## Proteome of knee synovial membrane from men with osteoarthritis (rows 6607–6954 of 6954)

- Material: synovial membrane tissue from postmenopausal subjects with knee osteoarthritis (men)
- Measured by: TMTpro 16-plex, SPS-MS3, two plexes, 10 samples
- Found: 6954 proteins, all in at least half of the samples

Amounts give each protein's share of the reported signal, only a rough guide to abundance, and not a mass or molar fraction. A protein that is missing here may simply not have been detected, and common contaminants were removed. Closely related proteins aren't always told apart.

Gene,Protein id,Description,Abundance (ppm),Found in
TRAF3IP2,O43734,E3 ubiquitin ligase TRAF3IP2,2.5,6/10
CYFIP2,Q96F07,Cytoplasmic FMR1-interacting protein 2,2.5,6/10
JMJD8,Q96S16,JmjC domain-containing protein 8,2.5,10/10
LZTR1,Q8N653,Leucine-zipper-like transcriptional regulator 1,2.5,10/10
UTP25,Q68CQ4,U3 small nucleolar RNA-associated protein 25 homolog,2.5,6/10
CLP1,Q92989,Polyribonucleotide 5'-hydroxyl-kinase Clp1,2.5,6/10
POLI,Q9UNA4,DNA polymerase iota,2.5,10/10
TTN,Q8WZ42,Titin,2.4,6/10
PRCC,Q92733,Proline-rich protein PRCC,2.4,10/10
GTF2H1,P32780,General transcription factor IIH subunit 1,2.4,10/10
ADGRG1,Q9Y653,Adhesion G-protein coupled receptor G1,2.4,10/10
TMEM184B,Q9Y519,Transmembrane protein 184B,2.4,6/10
TMPPE,Q6ZT21,Transmembrane protein with metallophosphoesterase domain,2.4,6/10
LRRC8E,Q6NSJ5,Volume-regulated anion channel subunit LRRC8E,2.4,6/10
CYB5R4,Q7L1T6,Cytochrome b5 reductase 4,2.4,6/10
TRPM4,Q8TD43,Transient receptor potential cation channel subfamily M member 4,2.4,10/10
ERBB2,P04626,Receptor tyrosine-protein kinase erbB-2,2.4,6/10
TTC12,Q9H892,Tetratricopeptide repeat protein 12,2.4,6/10
TAF1,P21675,Transcription initiation factor TFIID subunit 1,2.4,10/10
PTS,Q03393,6-pyruvoyl tetrahydrobiopterin synthase,2.4,6/10
FAM20A,Q96MK3,Pseudokinase FAM20A,2.4,10/10
LARP6,Q9BRS8,La-related protein 6,2.4,10/10
ATP13A3,Q9H7F0,Polyamine-transporting ATPase 13A3,2.3,10/10
HSPBAP1,Q96EW2,HSPB1-associated protein 1,2.3,6/10
RSBN1L,Q6PCB5,Lysine-specific demethylase RSBN1L,2.3,6/10
TMEM127,O75204,Transmembrane protein 127,2.3,6/10
PJA2,O43164,E3 ubiquitin-protein ligase Praja-2,2.3,6/10
INTS5,Q6P9B9,Integrator complex subunit 5,2.3,6/10
MRPL18,Q9H0U6,Large ribosomal subunit protein uL18m,2.3,9/10
PDE1B,Q01064,"Dual specificity calcium/calmodulin-dependent 3',5'-cyclic nucleotide phosphodiesterase 1B",2.3,10/10
ZNF428,Q96B54,Zinc finger protein 428,2.3,9/10
UXS1,Q8NBZ7,UDP-glucuronic acid decarboxylase 1,2.3,6/10
HSBP1,O75506,Heat shock factor-binding protein 1,2.3,6/10
GABPB2,Q8TAK5,GA-binding protein subunit beta-2,2.3,6/10
KDELR3,O43731,ER lumen protein-retaining receptor 3,2.3,6/10
NKIRAS2,Q9NYR9,NF-kappa-B inhibitor-interacting Ras-like protein 2,2.3,6/10
MBD1,Q9UIS9,Methyl-CpG-binding domain protein 1,2.3,6/10
AKAP8L,Q9ULX6,A-kinase anchor protein 8-like,2.3,10/10
EPHB4,P54760,Ephrin type-B receptor 4,2.3,6/10
SH2D3C,Q8N5H7,SH2 domain-containing protein 3C,2.3,6/10
KCTD3,Q9Y597,BTB/POZ domain-containing protein KCTD3,2.3,10/10
NEK6,Q9HC98,Serine/threonine-protein kinase Nek6,2.3,6/10
PALS1,Q8N3R9,Protein PALS1,2.3,6/10
LRRC41,Q15345,Leucine-rich repeat-containing protein 41,2.3,6/10
HCFC2,Q9Y5Z7,Host cell factor 2,2.3,10/10
RNF181,Q9P0P0,E3 ubiquitin-protein ligase RNF181,2.3,6/10
DYNLT1,P63172,Dynein light chain Tctex-type 1,2.3,6/10
TBL1X,O60907,F-box-like/WD repeat-containing protein TBL1X,2.3,6/10
TEFM,Q96QE5,"Transcription elongation factor, mitochondrial",2.2,6/10
MRPL22,Q9NWU5,Large ribosomal subunit protein uL22m,2.2,6/10
ANKRD52,Q8NB46,Serine/threonine-protein phosphatase 6 regulatory ankyrin repeat subunit C,2.2,10/10
ADARB1,P78563,Double-stranded RNA-specific editase 1,2.2,6/10
HSPA1L,P34931,Heat shock 70 kDa protein 1-like,2.2,6/10
CRABP1,P29762,Cellular retinoic acid-binding protein 1,2.2,6/10
TOR2A,Q5JU69,Torsin-2A,2.2,6/10
SFN,P31947,14-3-3 protein sigma,2.2,6/10
FOSL2,P15408,Fos-related antigen 2,2.2,6/10
KIF11,P52732,Kinesin-like protein KIF11,2.2,6/10
NRIP2,Q9BQI9,Nuclear receptor-interacting protein 2,2.2,10/10
DNAJB2,P25686,DnaJ homolog subfamily B member 2,2.2,6/10
NEK3,P51956,Serine/threonine-protein kinase Nek3,2.2,6/10
MBD3,O95983,Methyl-CpG-binding domain protein 3,2.1,6/10
ATP8B2,P98198,Phospholipid-transporting ATPase ID,2.1,6/10
UBE2E3,Q969T4,Ubiquitin-conjugating enzyme E2 E3,2.1,6/10
SLC43A1,O75387,Large neutral amino acids transporter small subunit 3,2.1,10/10
PDCD2,Q16342,Programmed cell death protein 2,2.1,6/10
BTN3A2,P78410,Butyrophilin subfamily 3 member A2,2.1,10/10
IL13RA2,Q14627,Interleukin-13 receptor subunit alpha-2,2.1,10/10
CAPN15,O75808,Calpain-15,2.1,6/10
ORC4,O43929,Origin recognition complex subunit 4,2.1,10/10
PIK3R2,O00459,Phosphatidylinositol 3-kinase regulatory subunit beta,2.1,10/10
URB1,O60287,Nucleolar pre-ribosomal-associated protein 1,2.1,6/10
PRMT2,P55345,Protein arginine N-methyltransferase 2,2.1,10/10
CLCN5,P51795,H(+)/Cl(-) exchange transporter 5,2.1,6/10
CHEK1,O14757,Serine/threonine-protein kinase Chk1,2,10/10
TANGO6,Q9C0B7,Transport and Golgi organization protein 6 homolog,2,6/10
ST3GAL1,Q11201,"CMP-N-acetylneuraminate-beta-galactosamide-alpha-2,3-sialyltransferase 1",2,6/10
RAB6B,Q9NRW1,Ras-related protein Rab-6B,2,10/10
WDR54,Q9H977,WD repeat-containing protein 54,2,9/10
STK17B,O94768,Serine/threonine-protein kinase 17B,2,6/10
TRAF3IP1,Q8TDR0,TRAF3-interacting protein 1,2,10/10
CCND1,P24385,G1/S-specific cyclin-D1,2,10/10
NFKBIB,Q15653,NF-kappa-B inhibitor beta,2,6/10
MXD4,Q14582,Max dimerization protein 4,2,6/10
ACTR3B,Q9P1U1,Actin-related protein 3B,2,6/10
UBQLN4,Q9NRR5,Ubiquilin-4,2,6/10
ABHD13,Q7L211,Protein ABHD13,2,6/10
ABHD17B,Q5VST6,Alpha/beta hydrolase domain-containing protein 17B,2,6/10
CHCHD5,Q9BSY4,Coiled-coil-helix-coiled-coil-helix domain-containing protein 5,2,6/10
CLEC16A,Q2KHT3,Protein CLEC16A,2,6/10
MINDY1,Q8N5J2,Ubiquitin carboxyl-terminal hydrolase MINDY-1,2,6/10
COL8A1,P27658,Collagen alpha-1(VIII) chain,2,9/10
CERS4,Q9HA82,Ceramide synthase 4,1.9,10/10
TSPYL1,Q9H0U9,Testis-specific Y-encoded-like protein 1,1.9,10/10
HAPLN1,P10915,Hyaluronan and proteoglycan link protein 1,1.9,6/10
DYNC1I1,O14576,Cytoplasmic dynein 1 intermediate chain 1,1.9,6/10
RRP15,Q9Y3B9,RRP15-like protein,1.9,6/10
C2orf69,Q8N8R5,Mitochondrial protein C2orf69,1.9,10/10
TIE1,P35590,Tyrosine-protein kinase receptor Tie-1,1.9,10/10
CROCC2,H7BZ55,Ciliary rootlet coiled-coil protein 2,1.9,6/10
USF2,Q15853,Upstream stimulatory factor 2,1.9,10/10
CMIP,Q8IY22,C-Maf-inducing protein,1.9,10/10
S100A12,P80511,Protein S100-A12,1.9,6/10
WASHC2C,Q9Y4E1,WASH complex subunit 2C,1.9,6/10
CARD16,Q5EG05,Caspase recruitment domain-containing protein 16,1.9,6/10
C2orf76,Q3KRA6,UPF0538 protein C2orf76,1.9,7/10
USP36,Q9P275,Ubiquitin carboxyl-terminal hydrolase 36,1.9,6/10
PLPP6,Q8IY26,Polyisoprenoid diphosphate/phosphate phosphohydrolase PLPP6,1.9,10/10
NFYA,P23511,Nuclear transcription factor Y subunit alpha,1.8,10/10
ILRUN,Q9H6K1,Protein ILRUN,1.8,6/10
CTU2,Q2VPK5,Cytoplasmic tRNA 2-thiolation protein 2,1.8,6/10
GZMK,P49863,Granzyme K,1.8,6/10
SERINC1,Q9NRX5,Serine incorporator 1,1.8,10/10
DERL2,Q9GZP9,Derlin-2,1.8,10/10
TYMS,P04818,Thymidylate synthase,1.8,10/10
RALGPS2,Q86X27,Ras-specific guanine nucleotide-releasing factor RalGPS2,1.8,10/10
CHURC1,Q8WUH1,Protein Churchill,1.8,6/10
ACAP3,Q96P50,"Arf-GAP with coiled-coil, ANK repeat and PH domain-containing protein 3",1.8,10/10
MIDEAS,Q6PJG2,Mitotic deacetylase-associated SANT domain protein,1.8,10/10
IGHV3-23,P01764,Immunoglobulin heavy variable 3-23,1.8,6/10
TRIM13,O60858,E3 ubiquitin-protein ligase TRIM13,1.8,10/10
PLEKHA3,Q9HB20,Pleckstrin homology domain-containing family A member 3,1.8,10/10
CCNH,P51946,Cyclin-H,1.8,10/10
ANKRD35,Q8N283,Ankyrin repeat domain-containing protein 35,1.8,6/10
FAM8A1,Q9UBU6,Protein FAM8A1,1.8,6/10
APOBEC3B,Q9UH17,DNA dC->dU-editing enzyme APOBEC-3B,1.8,6/10
WRAP53,Q9BUR4,Telomerase Cajal body protein 1,1.8,6/10
RCC1L,Q96I51,RCC1-like G exchanging factor-like protein,1.8,10/10
CHEK2,O96017,Serine/threonine-protein kinase Chk2,1.8,6/10
CHD8,Q9HCK8,Chromodomain-helicase-DNA-binding protein 8,1.8,10/10
UBE2A,P49459,Ubiquitin-conjugating enzyme E2 A,1.8,6/10
ATP8B1,O43520,Phospholipid-transporting ATPase IC,1.7,10/10
WNT5B,Q9H1J7,Protein Wnt-5b,1.7,10/10
TCEA2,Q15560,Transcription elongation factor A protein 2,1.7,9/10
USP33,Q8TEY7,Ubiquitin carboxyl-terminal hydrolase 33,1.7,10/10
CDK13,Q14004,Cyclin-dependent kinase 13,1.7,6/10
NSMCE2,Q96MF7,E3 SUMO-protein ligase NSE2,1.7,6/10
CTNNAL1,Q9UBT7,Alpha-catulin,1.7,6/10
MTRR,Q9UBK8,Methionine synthase reductase,1.7,6/10
LRCH2,Q5VUJ6,Leucine-rich repeat and calponin homology domain-containing protein 2,1.7,6/10
TLK1,Q9UKI8,Serine/threonine-protein kinase tousled-like 1,1.7,10/10
DAPK2,Q9UIK4,Death-associated protein kinase 2,1.7,6/10
XYLT1,Q86Y38,Xylosyltransferase 1,1.6,10/10
THNSL2,Q86YJ6,Threonine synthase-like 2,1.6,6/10
CLCN4,P51793,H(+)/Cl(-) exchange transporter 4,1.6,6/10
GOLGA7,Q7Z5G4,Golgin subfamily A member 7,1.6,10/10
FOXC1,Q12948,Forkhead box protein C1,1.6,10/10
TBX15,Q96SF7,T-box transcription factor TBX15,1.6,10/10
RASGRP2,Q7LDG7,RAS guanyl-releasing protein 2,1.6,6/10
PRKCE,Q02156,Protein kinase C epsilon type,1.6,10/10
PAM16,Q9Y3D7,Mitochondrial import inner membrane translocase subunit TIM16,1.6,10/10
CCDC168,Q8NDH2,Leucine-rich repeat transmembrane protein CCDC168,1.6,6/10
IRAK1,P51617,Interleukin-1 receptor-associated kinase 1,1.6,6/10
ERCC5,P28715,DNA excision repair protein ERCC-5,1.6,6/10
TRAF3,Q13114,TNF receptor-associated factor 3,1.6,6/10
ERF,P50548,ETS domain-containing transcription factor ERF,1.6,10/10
HAUS6,Q7Z4H7,HAUS augmin-like complex subunit 6,1.6,10/10
METTL18,O95568,Histidine protein methyltransferase 1 homolog,1.6,6/10
SPI1,P17947,Transcription factor PU.1,1.6,6/10
ZCRB1,Q8TBF4,Zinc finger CCHC-type and RNA-binding motif-containing protein 1,1.6,6/10
PPP4R3B,Q5MIZ7,Serine/threonine-protein phosphatase 4 regulatory subunit 3B,1.6,6/10
CNTRL,Q7Z7A1,Centriolin,1.6,10/10
SH3TC2,Q8TF17,SH3 domain and tetratricopeptide repeat-containing protein 2,1.6,10/10
RPL10L,Q96L21,Ribosomal protein uL16-like,1.6,6/10
TSSC4,Q9Y5U2,U5 small nuclear ribonucleoprotein TSSC4,1.6,10/10
MGAT4B,Q9UQ53,"Alpha-1,3-mannosyl-glycoprotein 4-beta-N-acetylglucosaminyltransferase B",1.5,9/10
MAP3K11,Q16584,Mitogen-activated protein kinase kinase kinase 11,1.5,6/10
TRHDE,Q9UKU6,Thyrotropin-releasing hormone-degrading ectoenzyme,1.5,6/10
WDR83,Q9BRX9,WD repeat domain-containing protein 83,1.5,6/10
EFCAB7,A8K855,EF-hand calcium-binding domain-containing protein 7,1.5,6/10
APCDD1L,Q8NCL9,Protein APCDD1-like,1.5,10/10
ERVK3-1,B3KNS4,Endogenous retrovirus group K3 member 1,1.5,6/10
PNKD,Q8N490,Probable thioesterase PNKD,1.5,6/10
LOXL4,Q96JB6,Lysyl oxidase homolog 4,1.5,6/10
LILRB4,Q8NHJ6,Leukocyte immunoglobulin-like receptor subfamily B member 4,1.5,6/10
TGFB2,P61812,Transforming growth factor beta-2 proprotein,1.5,9/10
MAZ,P56270,Myc-associated zinc finger protein,1.5,6/10
DDX19B,Q9UMR2,ATP-dependent RNA helicase DDX19B,1.5,6/10
ATF1,P18846,Cyclic AMP-dependent transcription factor ATF-1,1.5,6/10
PON3,Q15166,Serum paraoxonase/lactonase 3,1.5,6/10
XPO6,Q96QU8,Exportin-6,1.5,6/10
STK16,O75716,Serine/threonine-protein kinase 16,1.5,6/10
RPS6KB2,Q9UBS0,Ribosomal protein S6 kinase beta-2,1.4,6/10
CLDN11,O75508,Claudin-11,1.4,6/10
ARHGAP23,Q9P227,Rho GTPase-activating protein 23,1.4,6/10
HAPLN3,Q96S86,Hyaluronan and proteoglycan link protein 3,1.4,6/10
ADAMTS2,O95450,A disintegrin and metalloproteinase with thrombospondin motifs 2,1.4,6/10
ATP1B2,P14415,Sodium/potassium-transporting ATPase subunit beta-2,1.4,6/10
DEGS1,O15121,Sphingolipid delta(4)-desaturase DES1,1.4,6/10
TOR4A,Q9NXH8,Torsin-4A,1.4,6/10
IGHV1-24,A0A0C4DH33,Immunoglobulin heavy variable 1-24,1.4,6/10
RBMS2,Q15434,"RNA-binding motif, single-stranded-interacting protein 2",1.4,10/10
NR2C2,P49116,Nuclear receptor subfamily 2 group C member 2,1.4,6/10
PI4K2B,Q8TCG2,Phosphatidylinositol 4-kinase type 2-beta,1.4,6/10
ZNF318,Q5VUA4,Zinc finger protein 318,1.4,10/10
CCDC174,Q6PII3,Coiled-coil domain-containing protein 174,1.3,6/10
IFNGR1,P15260,Interferon gamma receptor 1,1.3,6/10
TUBGCP5,Q96RT8,Gamma-tubulin complex component 5,1.3,10/10
SCAP,Q12770,Sterol regulatory element-binding protein cleavage-activating protein,1.3,6/10
WWP2,O00308,NEDD4-like E3 ubiquitin-protein ligase WWP2,1.3,10/10
ANKZF1,Q9H8Y5,tRNA endonuclease ANKZF1,1.3,10/10
ARID4B,Q4LE39,AT-rich interactive domain-containing protein 4B,1.3,6/10
TASOR2,Q5VWN6,Protein TASOR 2,1.3,6/10
RBP5,P82980,Retinol-binding protein 5,1.3,6/10
SHANK2,Q9UPX8,SH3 and multiple ankyrin repeat domains protein 2,1.3,6/10
TSPYL5,Q86VY4,Testis-specific Y-encoded-like protein 5,1.3,10/10
SOX13,Q9UN79,Transcription factor SOX-13,1.3,6/10
KIF14,Q15058,Kinesin-like protein KIF14,1.2,10/10
HSPB7,Q9UBY9,Heat shock protein beta-7,1.2,10/10
POLR2I,P36954,DNA-directed RNA polymerase II subunit RPB9,1.2,6/10
PIK3C2B,O00750,Phosphatidylinositol 4-phosphate 3-kinase C2 domain-containing subunit beta,1.2,6/10
PLCL2,Q9UPR0,Inactive phospholipase C-like protein 2,1.2,10/10
POLR3K,Q9Y2Y1,DNA-directed RNA polymerase III subunit RPC10,1.2,6/10
DYRK1B,Q9Y463,Dual specificity tyrosine-phosphorylation-regulated kinase 1B,1.2,6/10
MADD,Q8WXG6,MAP kinase-activating death domain protein,1.2,10/10
HAUS8,Q9BT25,HAUS augmin-like complex subunit 8,1.2,10/10
NSUN4,Q96CB9,5-cytosine rRNA methyltransferase NSUN4,1.2,6/10
KIF20A,O95235,Kinesin-like protein KIF20A,1.2,6/10
WWC3,Q9ULE0,Protein WWC3,1.2,6/10
AMY2A,P04746,Pancreatic alpha-amylase,1.1,9/10
DENND1C,Q8IV53,DENN domain-containing protein 1C,1.1,6/10
JAM2,P57087,Junctional adhesion molecule B,1.1,6/10
ADCY3,O60266,Adenylate cyclase type 3,1.1,6/10
SLC2A12,Q8TD20,"Solute carrier family 2, facilitated glucose transporter member 12",1.1,10/10
RBMS3,Q6XE24,"RNA-binding motif, single-stranded-interacting protein 3",1.1,6/10
PLEKHG5,O94827,Pleckstrin homology domain-containing family G member 5,1.1,6/10
UBE2C,O00762,Ubiquitin-conjugating enzyme E2 C,1.1,6/10
ZNF618,Q5T7W0,Zinc finger protein 618,1.1,10/10
UBE2S,Q16763,Ubiquitin-conjugating enzyme E2 S,1.1,6/10
SLC36A1,Q7Z2H8,Proton-coupled amino acid transporter 1,1.1,9/10
IGHV3-20,A0A0C4DH32,Immunoglobulin heavy variable 3-20,1.1,6/10
MBD4,O95243,Methyl-CpG-binding domain protein 4,1.1,6/10
ISCA2,Q86U28,"Iron-sulfur cluster assembly 2 homolog, mitochondrial",1.1,6/10
SEMA5A,Q13591,Semaphorin-5A,1.1,6/10
NOL9,Q5SY16,Polynucleotide 5'-hydroxyl-kinase NOL9,1.1,6/10
RHBDD3,Q9Y3P4,Rhomboid domain-containing protein 3,1.1,6/10
TRIM36,Q9NQ86,E3 ubiquitin-protein ligase TRIM36,1.1,6/10
IRAK3,Q9Y616,Interleukin-1 receptor-associated kinase 3,1,6/10
APOBEC3F,Q8IUX4,DNA dC->dU-editing enzyme APOBEC-3F,1,6/10
MED6,O75586,Mediator of RNA polymerase II transcription subunit 6,1,6/10
VHL,P40337,von Hippel-Lindau disease tumor suppressor,1,6/10
RANBP10,Q6VN20,Ran-binding protein 10,1,6/10
PDZRN3,Q9UPQ7,E3 ubiquitin-protein ligase PDZRN3,1,6/10
CKS1B,P61024,Cyclin-dependent kinases regulatory subunit 1,1,6/10
AVL9,Q8NBF6,Late secretory pathway protein AVL9 homolog,1,6/10
BCAR3,O75815,Breast cancer anti-estrogen resistance protein 3,1,6/10
SRXN1,Q9BYN0,Sulfiredoxin-1,0.99,10/10
PRKD1,Q15139,Serine/threonine-protein kinase D1,0.98,6/10
DPYS,Q14117,Dihydropyrimidinase,0.98,6/10
SCML2,Q9UQR0,Sex comb on midleg-like protein 2,0.97,6/10
TTC8,Q8TAM2,Tetratricopeptide repeat protein 8,0.97,6/10
GNAZ,P19086,Guanine nucleotide-binding protein G(z) subunit alpha,0.97,6/10
KIF4A,O95239,Chromosome-associated kinesin KIF4A,0.96,6/10
ZC3H12C,Q9C0D7,Probable ribonuclease ZC3H12C,0.95,6/10
TMEM104,Q8NE00,Transmembrane protein 104,0.95,10/10
PLEKHB2,Q96CS7,Pleckstrin homology domain-containing family B member 2,0.92,6/10
ATG2A,Q2TAZ0,Autophagy-related protein 2 homolog A,0.92,6/10
PHF14,O94880,PHD finger protein 14,0.91,6/10
SLC52A2,Q9HAB3,"Solute carrier family 52, riboflavin transporter, member 2",0.91,6/10
HAT1,O14929,Histone acetyltransferase type B catalytic subunit,0.91,9/10
CFAP298,P57076,Cilia- and flagella-associated protein 298,0.91,6/10
ADGRE2,Q9UHX3,Adhesion G protein-coupled receptor E2,0.9,6/10
NFATC3,Q12968,"Nuclear factor of activated T-cells, cytoplasmic 3",0.9,6/10
PYROXD2,Q8N2H3,Pyridine nucleotide-disulfide oxidoreductase domain-containing protein 2,0.9,6/10
ZHX3,Q9H4I2,Zinc fingers and homeoboxes protein 3,0.88,6/10
PSMG4,Q5JS54,Proteasome assembly chaperone 4,0.87,8/10
ANTKMT,Q9BQD7,Adenine nucleotide translocase lysine N-methyltransferase,0.86,6/10
ASB1,Q9Y576,Ankyrin repeat and SOCS box protein 1,0.86,6/10
EEF1AKMT1,Q8WVE0,EEF1A lysine methyltransferase 1,0.86,10/10
PAPOLG,Q9BWT3,Poly(A) polymerase gamma,0.83,9/10
LDAH,Q9H6V9,Lipid droplet-associated hydrolase,0.83,6/10
IGHV3-64D,A0A0J9YX35,Immunoglobulin heavy variable 3-64D,0.82,6/10
UBE2Q2,Q8WVN8,Ubiquitin-conjugating enzyme E2 Q2,0.82,6/10
SMAD1,Q15797,Mothers against decapentaplegic homolog 1,0.82,6/10
MOXD1,Q6UVY6,DBH-like monooxygenase protein 1,0.82,9/10
CNTLN,Q9NXG0,Centlein,0.82,6/10
NOPCHAP1,Q8N5I9,NOP protein chaperone 1,0.81,6/10
C19orf12,Q9NSK7,Protein C19orf12,0.81,6/10
ORMDL2,Q53FV1,ORM1-like protein 2,0.81,9/10
DHX33,Q9H6R0,ATP-dependent RNA helicase DHX33,0.8,9/10
IFFO1,Q0D2I5,Non-homologous end joining factor IFFO1,0.78,6/10
KCTD18,Q6PI47,BTB/POZ domain-containing protein KCTD18,0.77,6/10
ROGDI,Q9GZN7,Protein rogdi homolog,0.77,6/10
DALRD3,Q5D0E6,DALR anticodon-binding domain-containing protein 3,0.76,6/10
SHROOM4,Q9ULL8,Protein Shroom4,0.76,6/10
ZBED1,O96006,E3 SUMO-protein ligase ZBED1,0.75,6/10
PIGQ,Q9BRB3,Phosphatidylinositol N-acetylglucosaminyltransferase subunit Q,0.75,6/10
PFKFB4,Q16877,"6-phosphofructo-2-kinase/fructose-2,6-bisphosphatase 4",0.75,6/10
PRSS23,O95084,Serine protease 23,0.75,6/10
UBP1,Q9NZI7,Upstream-binding protein 1,0.72,6/10
EXT2,Q93063,Exostosin-2,0.72,6/10
PLCE1,Q9P212,"1-phosphatidylinositol 4,5-bisphosphate phosphodiesterase epsilon-1",0.71,6/10
ERCC4,Q92889,DNA repair endonuclease XPF,0.71,8/10
DMWD,Q09019,Dystrophia myotonica WD repeat-containing protein,0.71,6/10
NFATC4,Q14934,"Nuclear factor of activated T-cells, cytoplasmic 4",0.71,6/10
ANGPTL4,Q9BY76,Angiopoietin-related protein 4,0.7,6/10
APOBEC3D,Q96AK3,DNA dC->dU-editing enzyme APOBEC-3D,0.7,6/10
TMEM38B,Q9NVV0,Trimeric intracellular cation channel type B,0.68,6/10
CCDC97,Q96F63,Coiled-coil domain-containing protein 97,0.67,6/10
DNAJC14,Q6Y2X3,DnaJ homolog subfamily C member 14,0.65,6/10
NDUFA3,O95167,NADH dehydrogenase [ubiquinone] 1 alpha subcomplex subunit 3,0.65,6/10
GALNT12,Q8IXK2,Polypeptide N-acetylgalactosaminyltransferase 12,0.64,6/10
GALNT6,Q8NCL4,Polypeptide N-acetylgalactosaminyltransferase 6,0.64,6/10
SLC30A6,Q6NXT4,Zinc transporter 6,0.64,10/10
FAM111A,Q96PZ2,Serine protease FAM111A,0.63,9/10
YTHDF1,Q9BYJ9,YTH domain-containing family protein 1,0.62,6/10
NFASC,O94856,Neurofascin,0.61,6/10
NMNAT3,Q96T66,Nicotinamide/nicotinic acid mononucleotide adenylyltransferase 3,0.61,6/10
HNRNPA1L2,Q32P51,Heterogeneous nuclear ribonucleoprotein A1-like 2,0.61,6/10
GSTCD,Q8NEC7,Glutathione S-transferase C-terminal domain-containing protein,0.6,6/10
ABT1,Q9ULW3,Activator of basal transcription 1,0.59,6/10
PHKG1,Q16816,"Phosphorylase b kinase gamma catalytic chain, skeletal muscle/heart isoform",0.59,6/10
ANKS6,Q68DC2,Ankyrin repeat and SAM domain-containing protein 6,0.59,6/10
SLC11A1,P49279,Natural resistance-associated macrophage protein 1,0.58,6/10
PPP1R14C,Q8TAE6,Protein phosphatase 1 regulatory subunit 14C,0.58,5/10
CENPF,P49454,Centromere protein F,0.57,6/10
KMT2E,Q8IZD2,Inactive histone-lysine N-methyltransferase 2E,0.57,6/10
SAMD1,Q6SPF0,Sterile alpha motif domain-containing protein 1,0.56,6/10
TRIM11,Q96F44,E3 ubiquitin-protein ligase TRIM11,0.54,6/10
GLI3,P10071,Transcriptional activator GLI3,0.54,6/10
DCLK2,Q8N568,Serine/threonine-protein kinase DCLK2,0.53,6/10
MAPK13,O15264,Mitogen-activated protein kinase 13,0.53,6/10
KDM8,Q8N371,Bifunctional peptidase and arginyl-hydroxylase JMJD5,0.5,6/10
FBXL17,Q9UF56,F-box/LRR-repeat protein 17,0.48,6/10
GTF2A1,P52655,Transcription initiation factor IIA subunit 1,0.45,6/10
MEX3D,Q86XN8,RNA-binding protein MEX3D,0.45,6/10
NUDT22,Q9BRQ3,Uridine diphosphate glucose pyrophosphatase NUDT22,0.43,6/10
BACE1,P56817,Beta-secretase 1,0.42,6/10
AMBRA1,Q9C0C7,Activating molecule in BECN1-regulated autophagy protein 1,0.42,6/10
NHSL3,Q9P206,NHS-like protein 3,0.41,5/10
BBS1,Q8NFJ9,BBSome complex member BBS1,0.41,6/10
ORMDL1,Q9P0S3,ORM1-like protein 1,0.4,6/10
RSRC1,Q96IZ7,Serine/Arginine-related protein 53,0.39,6/10
CDC34,P49427,Ubiquitin-conjugating enzyme E2 R1,0.39,6/10
FCGR2B,P31994,Low affinity immunoglobulin gamma Fc region receptor II-b,0.38,6/10
NOL10,Q9BSC4,Nucleolar protein 10,0.37,5/10
IWS1,Q96ST2,Protein IWS1 homolog,0.37,6/10
RPP25L,Q8N5L8,Ribonuclease P protein subunit p25-like protein,0.33,6/10
PDE3A,Q14432,"cGMP-inhibited 3',5'-cyclic phosphodiesterase 3A",0.33,6/10
LMO4,P61968,LIM domain transcription factor LMO4,0.28,5/10
A0A0J9YW62,A0A0J9YW62,Immunoglobulin V-set domain-containing protein,0.28,6/10
ELL2,O00472,RNA polymerase II elongation factor ELL2,0.23,6/10
CKAP2,Q8WWK9,Cytoskeleton-associated protein 2,0.21,6/10
EPX,P11678,Eosinophil peroxidase,0.2,5/10
MELK,Q14680,Maternal embryonic leucine zipper kinase,0.17,6/10
KIF2C,Q99661,Kinesin-like protein KIF2C,0.13,6/10
UCK2,Q9BZX2,Uridine-cytidine kinase 2,0.083,5/10
KIFC1,Q9BW19,Kinesin-like protein KIFC1,0.081,5/10